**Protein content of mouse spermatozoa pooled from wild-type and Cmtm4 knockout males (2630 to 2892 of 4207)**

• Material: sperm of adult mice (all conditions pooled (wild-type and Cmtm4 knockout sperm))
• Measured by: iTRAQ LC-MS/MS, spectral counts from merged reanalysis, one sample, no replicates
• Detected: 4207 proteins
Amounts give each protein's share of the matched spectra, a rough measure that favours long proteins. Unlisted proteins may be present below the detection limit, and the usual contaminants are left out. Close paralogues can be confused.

• Washc4 – WASH complex subunit 4 — 51 ppm
• Zfp185 – Zinc finger protein 185 — 51 ppm
• Catsperd – Cation channel sperm-associated auxiliary subunit delta — 51 ppm
• Tmf1 – TATA element modulatory factor — 51 ppm
• Ces1f – Carboxylesterase 1F — 51 ppm
• Adhfe1 – Hydroxyacid-oxoacid transhydrogenase, mitochondrial — 51 ppm
• Mroh8 – Maestro heat-like repeat family member 8 — 51 ppm
• Slc38a10 – Solute carrier family 38 member 10 — 51 ppm
• Ptcd3 – Small ribosomal subunit protein mS39 — 51 ppm
• Cnn1 – Calponin-1 — 51 ppm
• Enah – Protein enabled homolog — 51 ppm
• Atxn10 – Ataxin-10 — 51 ppm
• Tradd – Tumor necrosis factor receptor type 1-associated DEATH domain protein — 51 ppm
• Cpsf2 – Cleavage and polyadenylation specificity factor subunit 2 — 51 ppm
• Diaph1 – Protein diaphanous homolog 1 — 51 ppm
• Rhot2 – Mitochondrial Rho GTPase 2 — 51 ppm
• Septin9 – Septin-9 — 51 ppm
• Spata31d1a – Spermatogenesis associated 31 subfamily D, member 1A — 51 ppm
• Cog7 – Conserved oligomeric Golgi complex subunit 7 — 51 ppm
• Akap12 – A-kinase anchor protein 12 — 51 ppm
• Tbc1d9b – TBC1 domain family member 9B — 51 ppm
• Nqo1 – NAD(P)H dehydrogenase [quinone] 1 — 51 ppm
• Ppp2r1b – Serine/threonine-protein phosphatase 2A 65 kDa regulatory subunit A beta isoform — 51 ppm
• Hars2 – Histidine--tRNA ligase, mitochondrial — 51 ppm
• Rab43 – Ras-related protein Rab-43 — 51 ppm
• Spmip2 – Sperm microtubule inner protein 2 — 51 ppm
• Aoc3 – Amine oxidase [copper-containing] 3 — 51 ppm
• Dynlt2 – Dynein light chain Tctex-type protein 2 — 51 ppm
• Pnmt – Phenylethanolamine N-methyltransferase — 51 ppm
• Stat5a – Signal transducer and activator of transcription 5A — 51 ppm
• Rangap1 – Ran GTPase-activating protein 1 — 51 ppm
• Ufd1 – Ubiquitin recognition factor in ER-associated degradation protein 1 — 51 ppm
• Scrib – Protein scribble homolog — 51 ppm
• Top2a – DNA topoisomerase 2-alpha — 51 ppm
• Smarca5 – SWI/SNF-related matrix-associated actin-dependent regulator of chromatin subfamily A member 5 — 51 ppm
• Glmn – Glomulin — 51 ppm
• Tbcb – Tubulin-folding cofactor B — 51 ppm
• Smc1a – Structural maintenance of chromosomes protein 1A — 51 ppm
• Rragc – Ras-related GTP-binding protein C — 51 ppm
• Sfxn2 – Sideroflexin-2 — 51 ppm
• Rusf1 – RUS family member 1 — 51 ppm
• Mios – GATOR2 complex protein MIOS — 51 ppm
• Wdr37 – WD repeat-containing protein 37 — 51 ppm
• Atg4a – Cysteine protease ATG4A — 51 ppm
• Ca5b – Carbonic anhydrase 5B, mitochondrial — 51 ppm
• Ptprf – Receptor-type tyrosine-protein phosphatase F — 51 ppm
• Vps4b – Vacuolar protein sorting-associated protein 4B — 51 ppm
• Golga3 – Golgin subfamily A member 3 — 51 ppm
• Herc4 – Probable E3 ubiquitin-protein ligase HERC4 — 51 ppm
• Dlg1 – Disks large homolog 1 — 51 ppm
• Luc7l2 – Putative RNA-binding protein Luc7-like 2 — 51 ppm
• Ascc3 – Activating signal cointegrator 1 complex subunit 3 — 51 ppm
• Dhx29 – ATP-dependent RNA helicase DHX29 — 51 ppm
• Wasf2 – Actin-binding protein WASF2 — 46 ppm
• Uba3 – NEDD8-activating enzyme E1 catalytic subunit — 46 ppm
• Cfap263 – Cilia- and flagella-associated protein 263 — 46 ppm
• Ppme1 – Protein phosphatase methylesterase 1 — 46 ppm
• Hook1 – Protein Hook homolog 1 — 46 ppm
• Phf5a – PHD finger-like domain-containing protein 5A — 46 ppm
• Srm – Spermidine synthase — 46 ppm
• Pdcd4 – Programmed cell death protein 4 — 46 ppm
• Nudt13 – NAD(P)H pyrophosphatase NUDT13, mitochondrial — 46 ppm
• Atp8a1 – Phospholipid-transporting ATPase IA — 46 ppm
• Dao – D-amino-acid oxidase — 46 ppm
• Rps6ka3 – Ribosomal protein S6 kinase alpha-3 — 46 ppm
• Pde10a – cAMP and cAMP-inhibited cGMP 3',5'-cyclic phosphodiesterase 10A — 46 ppm
• Coq5 – 2-methoxy-6-polyprenyl-1,4-benzoquinol methylase, mitochondrial — 46 ppm
• Scrn2 – Secernin-2 — 46 ppm
• Uba5 – Ubiquitin-like modifier-activating enzyme 5 — 46 ppm
• Gpr108 – Protein GPR108 — 46 ppm
• Psmg1 – Proteasome assembly chaperone 1 — 46 ppm
• Pals1 – Protein PALS1 — 46 ppm
• Prkra – Interferon-inducible double-stranded RNA-dependent protein kinase activator A — 46 ppm
• Gys1 – Glycogen [starch] synthase, muscle — 46 ppm
• Acad12 – Acyl-Coenzyme A dehydrogenase family, member 12 — 46 ppm
• Serpinb1a – Leukocyte elastase inhibitor A — 46 ppm
• H1-5 – Histone H1.5 — 46 ppm
• Ube2k – Ubiquitin-conjugating enzyme E2 K — 46 ppm
• mKIAA1250 – MKIAA1250 protein — 46 ppm
• Rheb – GTP-binding protein Rheb — 46 ppm
• Tpmt – Thiopurine S-methyltransferase — 46 ppm
• Stx16 – Syntaxin-16 — 46 ppm
• Afg3l1 – Mitochondrial inner membrane m-AAA protease component AFG3L1 — 46 ppm
• Nbea – Neurobeachin — 46 ppm
• Crocc – Rootletin — 46 ppm
• Pex11b – Peroxisomal membrane protein 11B — 46 ppm
• Entpd5 – Ectonucleoside triphosphate diphosphohydrolase 5 — 46 ppm
• Lpin1 – Phosphatidate phosphatase LPIN1 — 46 ppm
• Tpm2 – Tropomyosin beta chain — 46 ppm
• Vapb – Vesicle-associated membrane protein-associated protein B — 46 ppm
• Ptpn9 – Tyrosine-protein phosphatase non-receptor type 9 — 46 ppm
• Kpna6 – Importin subunit alpha-7 — 46 ppm
• Cpox – Oxygen-dependent coproporphyrinogen-III oxidase, mitochondrial — 46 ppm
• Vps33b – Vacuolar protein sorting-associated protein 33B — 46 ppm
• Gdpd4 – Glycerophosphodiester phosphodiesterase domain-containing protein 4 — 46 ppm
• Dbnl – Drebrin-like protein — 46 ppm
• Nudt3 – Diphosphoinositol polyphosphate phosphohydrolase 1 — 46 ppm
• Spaca7b – Sperm acrosome associated 7B — 46 ppm
• Spaca7 – Sperm acrosome-associated protein 7 — 46 ppm
• Cfap68 – Cilia- and flagella-associated protein 68 — 46 ppm
• Ufc1 – Ubiquitin-fold modifier-conjugating enzyme 1 — 46 ppm
• Defb15 – Beta-defensin 15 — 46 ppm
• Sh3glb1 – Endophilin-B1 — 46 ppm
• Comtd1 – Catechol O-methyltransferase domain-containing protein 1 — 46 ppm
• Got1l1 – Putative aspartate aminotransferase, cytoplasmic 2 — 46 ppm
• Tm7sf2 – Delta(14)-sterol reductase TM7SF2 — 46 ppm
• Ndrg1 – Protein NDRG1 — 46 ppm
• Pea15 – Astrocytic phosphoprotein PEA-15 — 46 ppm
• Yipf3 – Protein YIPF3 — 46 ppm
• Dusp3 – Dual specificity protein phosphatase 3 — 46 ppm
• Cstf2 – Cleavage stimulation factor subunit 2 — 46 ppm
• Mbl2 – Mannose-binding protein C — 46 ppm
• Lima1 – LIM domain and actin-binding protein 1 — 46 ppm
• Trnt1 – CCA tRNA nucleotidyltransferase 1, mitochondrial — 46 ppm
• Sumf1 – Formylglycine-generating enzyme — 46 ppm
• Wdr13 – WD repeat-containing protein 13 — 46 ppm
• Uap1 – UDP-N-acetylhexosamine pyrophosphorylase — 46 ppm
• Vps25 – Vacuolar protein-sorting-associated protein 25 — 46 ppm
• Dnajc5b – DnaJ homolog subfamily C member 5B — 46 ppm
• Cnbd2 – Cyclic nucleotide-binding domain-containing protein 2 — 46 ppm
• Fank1 – Fibronectin type 3 and ankyrin repeat domains 1 protein — 46 ppm
• Fxr1 – RNA-binding protein FXR1 — 46 ppm
• Sh3gl1 – Endophilin-A2 — 46 ppm
• Cav1 – Caveolin-1 — 46 ppm
• Baiap2 – BAR/IMD domain-containing adapter protein 2 — 46 ppm
• Cc2d1b – Coiled-coil and C2 domain-containing protein 1B — 46 ppm
• Srrm2 – Serine/arginine repetitive matrix protein 2 — 46 ppm
• Wdr11 – WD repeat-containing protein 11 — 46 ppm
• Prune1 – Exopolyphosphatase PRUNE1 — 46 ppm
• Q810N5 – Uncharacterized protein C12orf60 homolog — 46 ppm
• Psme4 – Proteasome activator complex subunit 4 — 46 ppm
• Glipr1l3 – GLI pathogenesis-related 1 like 3 — 46 ppm
• Clybl – Citramalyl-CoA lyase, mitochondrial — 46 ppm
• Map2k2 – Dual specificity mitogen-activated protein kinase kinase 2 — 46 ppm
• Chd4 – Chromodomain-helicase-DNA-binding protein 4 — 46 ppm
• Rab6b – Ras-related protein Rab-6B — 46 ppm
• Ubqln2 – Ubiquilin-2 — 46 ppm
• H1-1 – Histone H1.1 — 46 ppm
• Lgmn – Legumain — 46 ppm
• Slmap – Sarcolemmal membrane-associated protein — 46 ppm
• Cryab – Alpha-crystallin B chain — 46 ppm
• Fdx1 – Adrenodoxin, mitochondrial — 46 ppm
• Slc7a1 – High affinity cationic amino acid transporter 1 — 46 ppm
• Ctps2 – CTP synthase 2 — 46 ppm
• Abcb5 – ATP-binding cassette sub-family B member 5 — 46 ppm
• Cul4a – Cullin-4A — 46 ppm
• Zfpl1 – Zinc finger protein-like 1 — 46 ppm
• Spata7 – Spermatogenesis-associated protein 7 homolog — 46 ppm
• Coro1b – Coronin-1B — 46 ppm
• Eif4b – Eukaryotic translation initiation factor 4B — 46 ppm
• Pnpo – Pyridoxine-5'-phosphate oxidase — 46 ppm
• Calcoco1 – Calcium-binding and coiled-coil domain-containing protein 1 — 46 ppm
• Glrx – Glutaredoxin-1 — 46 ppm
• Rft1 – Man(5)GlcNAc(2)-PP-dolichol translocation protein RFT1 — 46 ppm
• Banf2 – Barrier-to-autointegration factor-like protein — 46 ppm
• Vipas39 – Spermatogenesis-defective protein 39 homolog — 46 ppm
• Abhd13 – Protein ABHD13 — 46 ppm
• Plp2 – Proteolipid protein 2 — 46 ppm
• Lsm8 – U6 snRNA-associated Sm-like protein LSm8 — 46 ppm
• Pptc7 – Protein phosphatase PTC7 homolog — 46 ppm
• Sntb2 – Beta-2-syntrophin — 46 ppm
• Hcfc1 – Host cell factor 1 — 46 ppm
• Tsg101 – Tumor susceptibility gene 101 protein — 46 ppm
• Coq7 – NADPH-dependent 3-demethoxyubiquinone 3-hydroxylase, mitochondrial — 46 ppm
• Uqcc2 – Ubiquinol-cytochrome c reductase complex assembly factor 2 — 46 ppm
• Defb26 – Beta-defensin — 46 ppm
• Lamtor1 – Ragulator complex protein LAMTOR1 — 46 ppm
• 4930544G11Rik – Testis specific expressed protein 5 — 46 ppm
• Ssbp1 – Single-stranded DNA-binding protein, mitochondrial — 46 ppm
• Arl2 – ADP-ribosylation factor-like protein 2 — 46 ppm
• Mrpl45 – Large ribosomal subunit protein mL45 — 46 ppm
• Chchd2 – Coiled-coil-helix-coiled-coil-helix domain-containing protein 2 — 46 ppm
• Pudp – Pseudouridine-5'-phosphatase — 46 ppm
• Mrrf – Ribosome-recycling factor, mitochondrial — 46 ppm
• Izumo2 – Izumo sperm-egg fusion protein 2 — 46 ppm
• Gml2 – UPAR/Ly6 domain-containing protein — 46 ppm
• Isoc2b – Isochorismatase domain-containing protein 2B — 46 ppm
• Marchf5 – E3 ubiquitin-protein ligase MARCHF5 — 46 ppm
• AY761185 – CRS4C-6 — 46 ppm
• Immp2l – Mitochondrial inner membrane protease subunit 2 — 46 ppm
• Cers2 – Ceramide synthase 2 — 46 ppm
• Rala – Ras-related protein Ral-A — 46 ppm
• Man1b1 – Endoplasmic reticulum mannosyl-oligosaccharide 1,2-alpha-mannosidase — 41 ppm
• Nt5c3b – 7-methylguanosine phosphate-specific 5'-nucleotidase — 41 ppm
• Lrcol1 – Leucine-rich colipase-like protein 1 — 41 ppm
• Tmppe – Transmembrane protein with metallophosphoesterase domain — 41 ppm
• Rnf149 – E3 ubiquitin-protein ligase RNF149 — 41 ppm
• Defb23 – Beta-defensin — 41 ppm
• Thumpd3 – tRNA (guanine(6)-N(2))-methyltransferase THUMP3 — 41 ppm
• Pcsk4 – Proprotein convertase subtilisin/kexin type 4 — 41 ppm
• Ctsa – Lysosomal protective protein — 41 ppm
• Clcn7 – H(+)/Cl(-) exchange transporter 7 — 41 ppm
• Kpna4 – Importin subunit alpha-3 — 41 ppm
• Map3k5 – Mitogen-activated protein kinase kinase kinase 5 — 41 ppm
• Endog – Endonuclease G, mitochondrial — 41 ppm
• Cops7a – COP9 signalosome complex subunit 7a — 41 ppm
• Wfdc8 – WAP four-disulfide core domain protein 8 — 41 ppm
• Scarb2 – Lysosome membrane protein 2 — 41 ppm
• Mlst8 – Target of rapamycin complex subunit LST8 — 41 ppm
• Nudt14 – Uridine diphosphate glucose pyrophosphatase NUDT14 — 41 ppm
• Ndufa11 – NADH dehydrogenase [ubiquinone] 1 alpha subcomplex subunit 11 — 41 ppm
• Ifi30 – Gamma-interferon-inducible lysosomal thiol reductase — 41 ppm
• Slc35a2 – UDP-galactose translocator — 41 ppm
• Timm9 – Mitochondrial import inner membrane translocase subunit Tim9 — 41 ppm
• Wbp2 – WW domain-binding protein 2 — 41 ppm
• Rbx1 – E3 ubiquitin-protein ligase RBX1 — 41 ppm
• mt-Nd2 – NADH-ubiquinone oxidoreductase chain 2 — 41 ppm
• Cldn2 – Claudin-2 — 41 ppm
• Ppp2ca – Serine/threonine-protein phosphatase 2A catalytic subunit alpha isoform — 41 ppm
• Acbd5 – Acyl-CoA-binding domain-containing protein 5 — 41 ppm
• Eif4g2 – Eukaryotic translation initiation factor 4 gamma 2 — 41 ppm
• Igf1r – Insulin-like growth factor 1 receptor — 41 ppm
• Slc22a16 – Solute carrier family 22 member 16 — 41 ppm
• Exoc5 – Exocyst complex component 5 — 41 ppm
• Sephs2 – Selenide, water dikinase 2 — 41 ppm
• Cacna2d1 – Voltage-dependent calcium channel subunit alpha-2/delta-1 — 41 ppm
• Osbpl8 – Oxysterol-binding protein-related protein 8 — 41 ppm
• Mipep – Mitochondrial intermediate peptidase — 41 ppm
• Plcg2 – 1-phosphatidylinositol 4,5-bisphosphate phosphodiesterase gamma-2 — 41 ppm
• Frk – Tyrosine-protein kinase FRK — 41 ppm
• Pycr3 – Pyrroline-5-carboxylate reductase 3 — 41 ppm
• Q9D7E4 – UPF0449 protein C19orf25 homolog — 41 ppm
• Lratd1 – Protein LRATD1 — 41 ppm
• Ftmt – Ferritin, mitochondrial — 41 ppm
• Ano6 – Anoctamin-6 — 41 ppm
• Ankrd45 – Ankyrin repeat domain-containing protein 45 — 41 ppm
• Tyw1 – S-adenosyl-L-methionine-dependent tRNA 4-demethylwyosine synthase TYW1 — 41 ppm
• Dlec1 – Deleted in lung and esophageal cancer protein 1 homolog — 41 ppm
• Fndc3a – Fibronectin type-III domain-containing protein 3A — 41 ppm
• Tbc1d17 – TBC1 domain family member 17 — 41 ppm
• Tor1aip2 – Torsin-1A-interacting protein 2 — 41 ppm
• Ccdc90b – Coiled-coil domain-containing protein 90B, mitochondrial — 41 ppm
• Tbce – Tubulin-specific chaperone E — 41 ppm
• Get1 – Guided entry of tail-anchored proteins factor 1 — 41 ppm
• Exoc1 – Exocyst complex component 1 — 41 ppm
• Ubxn4 – UBX domain-containing protein 4 — 41 ppm
• Rabif – Guanine nucleotide exchange factor MSS4 — 41 ppm
• Dst – Dystonin — 41 ppm
• Atp6v1c2 – V-type proton ATPase subunit C 2 — 41 ppm
• Rtn4 – Reticulon-4 — 41 ppm
• Rbm8a – RNA-binding protein 8A — 41 ppm
• Prss42 – Serine protease 42 — 41 ppm
• Eef1e1 – Eukaryotic translation elongation factor 1 epsilon-1 — 41 ppm
• Coa3 – Cytochrome c oxidase assembly factor 3 homolog, mitochondrial — 41 ppm
• Lrp2bp – LRP2-binding protein — 41 ppm
• Armh2 – Armadillo-like helical domain containing 2 — 41 ppm
• Ccz1 – Vacuolar fusion protein CCZ1 homolog — 41 ppm
• Abca14 – ATP-binding cassette, sub-family A member 14 — 41 ppm
• Tpm3 – Tropomyosin alpha-3 chain — 41 ppm
• Defb28 – Beta-defensin — 41 ppm
• Ptprj – Receptor-type tyrosine-protein phosphatase eta — 41 ppm
• Cptp – Ceramide-1-phosphate transfer protein — 41 ppm
• Eif4a2 – Eukaryotic initiation factor 4A-II — 41 ppm
• Pabpn1 – Polyadenylate-binding protein 2 — 41 ppm
• Mcfd2 – Multiple coagulation factor deficiency protein 2 homolog — 41 ppm
• Sdhd – Succinate dehydrogenase [ubiquinone] cytochrome b small subunit, mitochondrial — 41 ppm
• Slc28a3 – Solute carrier family 28 member 3 — 41 ppm
• Arl6ip1 – ADP-ribosylation factor-like protein 6-interacting protein 1 — 41 ppm
• Ankmy1 – Ankyrin repeat and MYND domain-containing protein 1 — 41 ppm
• Herc2 – E3 ubiquitin-protein ligase HERC2 — 41 ppm
• Gnai1 – Guanine nucleotide-binding protein G(i) subunit alpha-1 — 41 ppm
• Rmdn3 – Regulator of microtubule dynamics protein 3 — 41 ppm
• Acot1 – Acyl-coenzyme A thioesterase 1 — 41 ppm